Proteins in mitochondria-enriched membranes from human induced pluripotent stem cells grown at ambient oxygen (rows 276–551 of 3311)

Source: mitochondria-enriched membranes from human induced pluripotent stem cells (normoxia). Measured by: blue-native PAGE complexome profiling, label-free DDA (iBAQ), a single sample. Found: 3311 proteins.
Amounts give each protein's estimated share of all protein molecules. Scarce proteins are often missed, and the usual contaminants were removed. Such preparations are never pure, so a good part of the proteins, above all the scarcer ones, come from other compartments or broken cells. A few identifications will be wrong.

gene_name	name	amount (ppm)	usual_location
BCAP31	B-cell receptor-associated protein 31	790	endoplasmic reticulum
RAB34	Ras-related protein Rab-34	790	cytoplasm and Golgi
SSR4	Translocon-associated protein subunit delta	780	endoplasmic reticulum
RPL32	Large ribosomal subunit protein eL32	780	cytoplasm
CDC42	Cell division control protein 42 homolog	770	cell membrane and cytoplasm
HCCS	Holocytochrome c-type synthase	770	mitochondrion and membrane
SPCS3	Signal peptidase complex subunit 3	770	endoplasmic reticulum
H1-2	Histone H1.2	770	nucleus and chromosome
RPL27A	Large ribosomal subunit protein uL15	760	cytoplasm
SUCLA2	Succinate--CoA ligase [ADP-forming] subunit beta, mitochondrial	760	mitochondrion
RAB2A	Ras-related protein Rab-2A	760	endoplasmic reticulum and melanosome
LAMP1	Lysosome-associated membrane glycoprotein 1	760	lysosome and endosome membrane
ECH1	Delta(3,5)-Delta(2,4)-dienoyl-CoA isomerase, mitochondrial	760	mitochondrion and peroxisome
MLEC	Malectin	750	endoplasmic reticulum
NDUFA7	NADH dehydrogenase [ubiquinone] 1 alpha subcomplex subunit 7	750	mitochondrion
EEF1G	Elongation factor 1-gamma	750	
SLC29A1	Equilibrative nucleoside transporter 1	740	basolateral cell membrane and apical cell membrane
MRPL11	Large ribosomal subunit protein uL11m	740	mitochondrion
TMED2	Transmembrane emp24 domain-containing protein 2	740	cytoplasmic vesicle membrane and cytoplasmic vesicle
RPLP2	Large ribosomal subunit protein P2	740	
RPL15	Large ribosomal subunit protein eL15	740	cytoplasm
ACAA2	3-ketoacyl-CoA thiolase, mitochondrial	740	mitochondrion
EZR	Ezrin	740	apical cell membrane and cell projection
EIF4A1	Eukaryotic initiation factor 4A-I	740	cytoplasm and perinuclear region
YBX1	Y-box-binding protein 1	740	cytoplasm and nucleus
TMED7/TICAM2	Transmembrane emp24 domain-containing protein 7	740	endoplasmic reticulum and Golgi
LPCAT1	Lysophosphatidylcholine acyltransferase 1	730	endoplasmic reticulum and Golgi
STT3A	Dolichyl-diphosphooligosaccharide--protein glycosyltransferase subunit STT3A	730	endoplasmic reticulum
RPL24	Large ribosomal subunit protein eL24	730	cytoplasm
PRDX4	Peroxiredoxin-4	730	cytoplasm and endoplasmic reticulum
NDUFS2	NADH dehydrogenase [ubiquinone] iron-sulfur protein 2, mitochondrial	730	mitochondrion
RPL9	Large ribosomal subunit protein uL6	730	cytoplasm
LRRC59	Leucine-rich repeat-containing protein 59	720	microsome membrane and endoplasmic reticulum
NDUFS5	NADH dehydrogenase [ubiquinone] iron-sulfur protein 5	720	mitochondrion
TP53I11	Tumor protein p53-inducible protein 11	720	
RPS15A	Small ribosomal subunit protein uS8	710	cytoplasm and nucleus
NDUFB8	NADH dehydrogenase [ubiquinone] 1 beta subcomplex subunit 8, mitochondrial	710	mitochondrion
ARF5	ADP-ribosylation factor 5	700	Golgi and cytoplasm
RPL18A	Large ribosomal subunit protein eL20	690	cytoplasm
ETFA	Electron transfer flavoprotein subunit alpha, mitochondrial	690	mitochondrion
ALDH18A1	Delta-1-pyrroline-5-carboxylate synthase	690	mitochondrion
GNB2	Guanine nucleotide-binding protein G(I)/G(S)/G(T) subunit beta-2	690	cytoplasm and perinuclear region
PRDX5	Peroxiredoxin-5, mitochondrial	690	mitochondrion and cytoplasm
VMA21	Vacuolar ATPase assembly integral membrane protein VMA21	690	endoplasmic reticulum and cytoplasmic vesicle
TMEM33	Transmembrane protein 33	690	endoplasmic reticulum and melanosome
GJA1	Gap junction alpha-1 protein	690	cell membrane and cell junction
MSMO1	Methylsterol monooxygenase 1	690	endoplasmic reticulum
PMPCB	Mitochondrial-processing peptidase subunit beta	680	mitochondrion
ALDH3A2	Aldehyde dehydrogenase family 3 member A2	680	microsome membrane and endoplasmic reticulum
MT-ND4	NADH-ubiquinone oxidoreductase chain 4	680	mitochondrion
SDHB	Succinate dehydrogenase [ubiquinone] iron-sulfur subunit, mitochondrial	680	mitochondrion
PGRMC2	Membrane-associated progesterone receptor component 2	680	membrane and nucleus
MARCKSL1	MARCKS-related protein	680	cytoplasm and cytoskeleton
TXNDC5	Thioredoxin domain-containing protein 5	680	endoplasmic reticulum
HSP90AA1	Heat shock protein HSP 90-alpha	670	nucleus and cytoplasm
PGK1	Phosphoglycerate kinase 1	670	cytoplasm and cytosol
RPL4	Large ribosomal subunit protein uL4	670	cytoplasm
GPD2	Glycerol-3-phosphate dehydrogenase, mitochondrial	660	mitochondrion
RPL13A	Large ribosomal subunit protein uL13	660	cytoplasm
SRSF3	Serine/arginine-rich splicing factor 3	660	nucleus and cytoplasm
FKBP8	Peptidyl-prolyl cis-trans isomerase FKBP8	650	mitochondrion
APOO	MICOS complex subunit MIC26	650	mitochondrion and secreted
NDUFC2/NDUFC2-KCTD14	NADH dehydrogenase [ubiquinone] 1 subunit C2	650	mitochondrion
PRKCSH	Glucosidase 2 subunit beta	650	endoplasmic reticulum
LIN28A	Protein lin-28 homolog A	640	cytoplasm and rough endoplasmic reticulum
RPL3	Large ribosomal subunit protein uL3	640	nucleus and nucleolus
APMAP	Adipocyte plasma membrane-associated protein	640	membrane
HNRNPA2B1	Heterogeneous nuclear ribonucleoproteins A2/B1	640	nucleus and nucleoplasm
ACSL4	Long-chain-fatty-acid--CoA ligase 4	640	mitochondrion and peroxisome
DHCR7	7-dehydrocholesterol reductase	640	endoplasmic reticulum
PMPCA	Mitochondrial-processing peptidase subunit alpha	640	mitochondrion
HK2	Hexokinase-2	630	mitochondrion and cytoplasm
CNN2	Calponin-2	630	
LMAN1	Protein ERGIC-53	630	endoplasmic reticulum and Golgi
ACOT13	Acyl-coenzyme A thioesterase 13	620	cytoplasm and cytosol
SEC22B	Vesicle-trafficking protein SEC22b	620	endoplasmic reticulum and Golgi
UGP2	UTP--glucose-1-phosphate uridylyltransferase	620	cytoplasm
RDH11	Retinol dehydrogenase 11	610	endoplasmic reticulum
RPL10A	Large ribosomal subunit protein uL1	610	cytoplasm
TKT	Transketolase	600	
CISD1	CDGSH iron-sulfur domain-containing protein 1	590	mitochondrion
MRPL41	Large ribosomal subunit protein mL41	590	mitochondrion
MGST3	Glutathione S-transferase 3, mitochondrial	590	mitochondrion
RPL37A	Large ribosomal subunit protein eL43	590	cytoplasm
TIMM17B	Mitochondrial import inner membrane translocase subunit Tim17-B	590	mitochondrion
ERG28	Ergosterol biosynthetic protein 28 homolog	590	endoplasmic reticulum
UBE2D3/UBE2D2	Ubiquitin-conjugating enzyme E2 D3	590	cell membrane and endosome membrane
HNRNPD	Heterogeneous nuclear ribonucleoprotein D0	590	nucleus and cytoplasm
B4DLN1	cDNA FLJ60124, highly similar to Mitochondrial dicarboxylate carrier	580	
NDUFA9	NADH dehydrogenase [ubiquinone] 1 alpha subcomplex subunit 9, mitochondrial	580	mitochondrion
NDUFV2	NADH dehydrogenase [ubiquinone] flavoprotein 2, mitochondrial	580	mitochondrion
NDUFA10	NADH dehydrogenase [ubiquinone] 1 alpha subcomplex subunit 10, mitochondrial	580	mitochondrion
RAB18	Ras-related protein Rab-18	580	endoplasmic reticulum and Golgi
CYB5A	Cytochrome b5	570	endoplasmic reticulum and microsome membrane
RPL5	Large ribosomal subunit protein uL18	570	cytoplasm and nucleus
SOD2	Superoxide dismutase [Mn], mitochondrial	570	mitochondrion
PGAM1/PGAM2	Phosphoglycerate mutase 1	570	
HM13	Signal peptide peptidase	570	endoplasmic reticulum and membrane
H1-5	Histone H1.5	560	nucleus and chromosome
CYB5R3	NADH-cytochrome b5 reductase 3	560	endoplasmic reticulum and mitochondrion
SPCS1	Signal peptidase complex subunit 1	560	endoplasmic reticulum
RPS10	Small ribosomal subunit protein eS10	550	cytoplasm and nucleus
NDUFB7	NADH dehydrogenase [ubiquinone] 1 beta subcomplex subunit 7	550	mitochondrion
C1QBP	Complement component 1 Q subcomponent-binding protein, mitochondrial	550	mitochondrion and nucleus
SFN	14-3-3 protein sigma	550	cytoplasm and nucleus
KRT18	Keratin, type I cytoskeletal 18	540	nucleus and cytoplasm
KDELR1/KDELR2	ER lumen protein-retaining receptor 1	540	Golgi and cytoplasmic vesicle
HSD17B4	Peroxisomal multifunctional enzyme type 2	540	peroxisome
FSCN1	Fascin	540	cytoplasm and cytosol
TFRC	Transferrin receptor protein 1	540	cell membrane and melanosome
CTNNA1	Catenin alpha-1	540	cytoplasm and cytoskeleton
ALDH1B1	Aldehyde dehydrogenase X, mitochondrial	540	mitochondrion
SYNJ2BP-COX16	Cytochrome c oxidase assembly protein COX16 homolog, mitochondrial	530	
MRPL13	Large ribosomal subunit protein uL13m	530	mitochondrion
SUCLG1	Succinate--CoA ligase [ADP/GDP-forming] subunit alpha, mitochondrial	530	mitochondrion
MRPL15	Large ribosomal subunit protein uL15m	520	mitochondrion
NDUFB5	NADH dehydrogenase [ubiquinone] 1 beta subcomplex subunit 5, mitochondrial	520	mitochondrion
SURF4	Surfeit locus protein 4	520	endoplasmic reticulum and Golgi
MIF	Macrophage migration inhibitory factor	510	secreted and cytoplasm
SLC25A22	Mitochondrial glutamate carrier 1	510	mitochondrion
ERLIN2	Erlin-2	510	endoplasmic reticulum
TECR	Very-long-chain enoyl-CoA reductase	510	endoplasmic reticulum
RPL36	Large ribosomal subunit protein eL36	510	cytoplasm and cytosol
DNAJC19	Mitochondrial import inner membrane translocase subunit TIM14	510	mitochondrion
YWHAG	14-3-3 protein gamma	510	cytoplasm and cytosol
JAGN1	Protein jagunal homolog 1	500	endoplasmic reticulum
GALNT2	Polypeptide N-acetylgalactosaminyltransferase 2	500	Golgi and secreted
IDH2	Isocitrate dehydrogenase [NADP], mitochondrial	500	mitochondrion
MTFP1	Mitochondrial fission process protein 1	500	mitochondrion
SAMM50	Sorting and assembly machinery component 50 homolog	500	mitochondrion and cytoplasm
VCL	Vinculin	500	cell membrane and cell junction
NDUFS8	NADH dehydrogenase [ubiquinone] iron-sulfur protein 8, mitochondrial	490	mitochondrion
CRABP1	Cellular retinoic acid-binding protein 1	490	cytoplasm
MARCKS	Myristoylated alanine-rich C-kinase substrate	490	cell membrane and cytoplasm
HSD17B12	Very-long-chain 3-oxoacyl-CoA reductase	490	endoplasmic reticulum
AHCY	Adenosylhomocysteinase	490	cytoplasm and melanosome
MRPS16	Small ribosomal subunit protein bS16m	490	mitochondrion
PAICS	Bifunctional phosphoribosylaminoimidazole carboxylase/phosphoribosylaminoimidazole succinocarboxamide synthetase	490	
CORO7/PAM16	Coronin-7	490	Golgi and cytoplasmic vesicle
HACD3	Very-long-chain (3R)-3-hydroxyacyl-CoA dehydratase 3	490	endoplasmic reticulum
RALA	Ras-related protein Ral-A	490	cell membrane and cleavage furrow
L1TD1	LINE-1 type transposase domain-containing protein 1	480	
CLIC1	Chloride intracellular channel protein 1	480	nucleus and cytoplasm
NDUFA8	NADH dehydrogenase [ubiquinone] 1 alpha subcomplex subunit 8	480	mitochondrion
RPS23	Small ribosomal subunit protein uS12	480	cytoplasm and cytosol
EMD	Emerin	480	nucleus
ROMO1	Reactive oxygen species modulator 1	480	mitochondrion
ACADM	Medium-chain specific acyl-CoA dehydrogenase, mitochondrial	470	mitochondrion
SNRPA	U1 small nuclear ribonucleoprotein A	470	nucleus
GATD3	Glutamine amidotransferase-like class 1 domain-containing protein 3, mitochondrial	470	mitochondrion
NIPSNAP1	Protein NipSnap homolog 1	470	mitochondrion
SPCS2	Signal peptidase complex subunit 2	460	endoplasmic reticulum
SRPRB	Signal recognition particle receptor subunit beta	460	endoplasmic reticulum
PCYOX1	Prenylcysteine oxidase 1	460	lysosome
CCT8	T-complex protein 1 subunit theta	460	cytoplasm and cytoskeleton
GNG12	Guanine nucleotide-binding protein G(I)/G(S)/G(O) subunit gamma-12	460	cell membrane
ANXA1	Annexin A1	460	nucleus and cytoplasm
RPS12	Small ribosomal subunit protein eS12	460	cytoplasm and nucleus
COA6	Cytochrome c oxidase assembly factor 6 homolog	450	mitochondrion
POR	NADPH--cytochrome P450 reductase	450	endoplasmic reticulum
NDUFA2	NADH dehydrogenase [ubiquinone] 1 alpha subcomplex subunit 2	450	mitochondrion
NDUFS4	NADH dehydrogenase [ubiquinone] iron-sulfur protein 4, mitochondrial	450	mitochondrion
RPL17	Large ribosomal subunit protein uL22	450	cytoplasm
MRPL37	Large ribosomal subunit protein mL37	450	mitochondrion
MRPL20	Large ribosomal subunit protein bL20m	450	mitochondrion
OSTC	Oligosaccharyltransferase complex subunit OSTC	450	endoplasmic reticulum and membrane
RAB14	Ras-related protein Rab-14	450	recycling endosome and early endosome membrane
MPDU1	Mannose-P-dolichol utilization defect 1 protein	450	membrane
TM9SF3	Transmembrane 9 superfamily member 3	440	membrane
TIMMDC1	Complex I assembly factor TIMMDC1, mitochondrial	440	mitochondrion
ZMPSTE24	CAAX prenyl protease 1 homolog	440	endoplasmic reticulum and nucleus
NOMO2/NOMO3	BOS complex subunit NOMO2	440	endoplasmic reticulum
MTX2	Metaxin-2	430	mitochondrion
TRMT10C	tRNA methyltransferase 10 homolog C	430	mitochondrion
SACM1L	Phosphatidylinositol-3-phosphatase SAC1	430	endoplasmic reticulum and Golgi
FLNA	Filamin-A	430	cytoplasm and cell cortex
RRAS2	Ras-related protein R-Ras2	430	cell membrane and Golgi
IDH3A	Isocitrate dehydrogenase [NAD] subunit alpha, mitochondrial	430	mitochondrion
MRPS2	Small ribosomal subunit protein uS2m	430	mitochondrion
PTGES2	Prostaglandin E synthase 2	430	Golgi and cytoplasm
MRPL9	Large ribosomal subunit protein bL9m	430	mitochondrion
VAMP3/VAMP2	Vesicle-associated membrane protein 3	430	early endosome membrane and recycling endosome membrane
NDUFA3	NADH dehydrogenase [ubiquinone] 1 alpha subcomplex subunit 3	430	mitochondrion
FABP5	Fatty acid-binding protein 5	430	cytoplasm and nucleus
MRPL23	Large ribosomal subunit protein uL23m	430	mitochondrion
MRPL21	Large ribosomal subunit protein bL21m	430	mitochondrion
ARF4	ADP-ribosylation factor 4	420	Golgi and membrane
TAGLN2	Transgelin-2	420	
LASP1	LIM and SH3 domain protein 1	420	cytoplasm and cell cortex
SCO1	Protein SCO1 homolog, mitochondrial	420	mitochondrion
NDUFB6	NADH dehydrogenase [ubiquinone] 1 beta subcomplex subunit 6	420	mitochondrion
GOLM1	Golgi membrane protein 1	420	Golgi
TIMM13	Mitochondrial import inner membrane translocase subunit Tim13	420	mitochondrion
NCL	Nucleolin	410	nucleus and nucleolus
P4HA1	Prolyl 4-hydroxylase subunit alpha-1	410	endoplasmic reticulum
RTN4	Reticulon-4	410	endoplasmic reticulum and cell membrane
GPR107	Protein GPR107	410	cell membrane and Golgi
FZD7	Frizzled-7	410	cell membrane and endosome membrane
NSDHL	Sterol-4-alpha-carboxylate 3-dehydrogenase, decarboxylating	410	endoplasmic reticulum and lipid droplet
PHGDH	D-3-phosphoglycerate dehydrogenase	400	
AFG3L2	Mitochondrial inner membrane m-AAA protease component AFG3L2	400	mitochondrion
FAM3C	Protein FAM3C	400	secreted and cytoplasmic vesicle
CRYZ	Quinone oxidoreductase	400	cytoplasm
YWHAQ	14-3-3 protein theta	400	cytoplasm
MTX1	Metaxin-1	400	membrane and mitochondrion
UCHL1	Ubiquitin carboxyl-terminal hydrolase isozyme L1	400	cytoplasm and endoplasmic reticulum
HSDL1	Inactive hydroxysteroid dehydrogenase-like protein 1	390	mitochondrion
SYNGR2	Synaptogyrin-2	390	cytoplasmic vesicle membrane and cytoplasmic vesicle
TUBB2B	Tubulin beta-2B chain	390	cytoplasm and cytoskeleton
MRPL39	Large ribosomal subunit protein mL39	390	mitochondrion
TM9SF4	Transmembrane 9 superfamily member 4	390	membrane and Golgi
CD151	CD151 antigen	390	cell membrane
GNAI3	Guanine nucleotide-binding protein G(i) subunit alpha-3	390	cytoplasm and cell membrane
NLN	Neurolysin, mitochondrial	390	mitochondrion and cytoplasm
LONP1	Lon protease homolog, mitochondrial	390	mitochondrion
MRPL22	Large ribosomal subunit protein uL22m	390	mitochondrion
IVD	Isovaleryl-CoA dehydrogenase, mitochondrial	380	mitochondrion
UBE2N/UBE2NL	Ubiquitin-conjugating enzyme E2 N	380	nucleus and cytoplasm
NACA	Nascent polypeptide-associated complex subunit alpha	380	cytoplasm and nucleus
MTCH1	Mitochondrial carrier homolog 1	380	mitochondrion
ERP44	Endoplasmic reticulum resident protein 44	380	endoplasmic reticulum
PTBP1	Polypyrimidine tract-binding protein 1	380	nucleus
CEBPZOS	Protein CEBPZOS	380	mitochondrion
IGF2BP1	Insulin-like growth factor 2 mRNA-binding protein 1	380	nucleus and cytoplasm
RTN3	Reticulon-3	380	endoplasmic reticulum and Golgi
ECI1	Enoyl-CoA delta isomerase 1, mitochondrial	370	mitochondrion
ARL6IP5	PRA1 family protein 3	370	endoplasmic reticulum and cell membrane
DAP3	Small ribosomal subunit protein mS29	370	mitochondrion
ATP1B1	Sodium/potassium-transporting ATPase subunit beta-1	370	cell membrane and apical cell membrane
TUBB4B/TUBB4A	Tubulin beta-4B chain	370	cytoplasm and cytoskeleton
MRPL18	Large ribosomal subunit protein uL18m	370	mitochondrion
NME2	Nucleoside diphosphate kinase B	370	cytoplasm and cell projection
ARF1/ARF3	ADP-ribosylation factor 1	370	Golgi and synapse
ORMDL3	ORM1-like protein 3	370	endoplasmic reticulum
TMEM11	Transmembrane protein 11, mitochondrial	370	mitochondrion
MKKS	Alternative protein MKKS	370	
TIMM23	Mitochondrial import inner membrane translocase subunit Tim23	370	mitochondrion
GDAP1	Ganglioside-induced differentiation-associated protein 1	370	mitochondrion and cytoplasm
ATP5MF/PTCD1	ATP synthase F(0) complex subunit f, mitochondrial	360	mitochondrion
EBP	3-beta-hydroxysteroid-Delta(8),Delta(7)-isomerase	360	endoplasmic reticulum and nucleus
ERGIC1	Endoplasmic reticulum-Golgi intermediate compartment protein 1	360	endoplasmic reticulum and Golgi
TPD52L2	Tumor protein D54	360	
FAM136A	Protein FAM136A	360	
BAX	Apoptosis regulator BAX	360	mitochondrion and cytoplasm
SARS2	Serine--tRNA ligase, mitochondrial	350	mitochondrion
RPS24	Small ribosomal subunit protein eS24	350	cytoplasm and nucleus
ME2	NAD-dependent malic enzyme, mitochondrial	350	mitochondrion
REEP5	Receptor expression-enhancing protein 5	350	endoplasmic reticulum and sarcoplasmic reticulum membrane
OPA1	Dynamin-like GTPase OPA1, mitochondrial	350	mitochondrion
PEBP1	Phosphatidylethanolamine-binding protein 1	350	cytoplasm
TBRG4	FAST kinase domain-containing protein 4	350	mitochondrion
MRPS27	Small ribosomal subunit protein mS27	340	cytoplasm and mitochondrion
SOD1	Superoxide dismutase [Cu-Zn]	340	cytoplasm and nucleus
GPI	Glucose-6-phosphate isomerase	340	cytoplasm and secreted
PCK2	Phosphoenolpyruvate carboxykinase [GTP], mitochondrial	340	mitochondrion
LETM1	Mitochondrial proton/calcium exchanger protein	340	mitochondrion
SSR3	Translocon-associated protein subunit gamma	340	endoplasmic reticulum
MRPS18B	Small ribosomal subunit protein mS40	340	mitochondrion
MT-ND5	NADH-ubiquinone oxidoreductase chain 5	340	mitochondrion
YWHAH	14-3-3 protein eta	340	
TRIM28	Transcription intermediary factor 1-beta	340	nucleus
SEC11A	Signal peptidase complex catalytic subunit SEC11A	340	endoplasmic reticulum
TAGLN	Transgelin	340	cytoplasm
TMEM30A	Cell cycle control protein 50A	340	membrane and cell membrane
MRPS23	Small ribosomal subunit protein mS23	330	mitochondrion
FADS2	Acyl-CoA 6-desaturase	330	endoplasmic reticulum
AGK	Acylglycerol kinase, mitochondrial	330	mitochondrion
RHOG	Rho-related GTP-binding protein RhoG	330	cell membrane
VKORC1	Vitamin K epoxide reductase complex subunit 1	330	endoplasmic reticulum
NCLN	BOS complex subunit NCLN	330	endoplasmic reticulum
GLS	Glutaminase kidney isoform, mitochondrial	330	mitochondrion and cytoplasm
MRPS15	Small ribosomal subunit protein uS15m	330	mitochondrion
RPL10	Large ribosomal subunit protein uL16	330	cytoplasm
SND1	Staphylococcal nuclease domain-containing protein 1	330	cytoplasm and nucleus
NAPA	Alpha-soluble NSF attachment protein	330	cell membrane
ACAT1	Acetyl-CoA acetyltransferase, mitochondrial	330	mitochondrion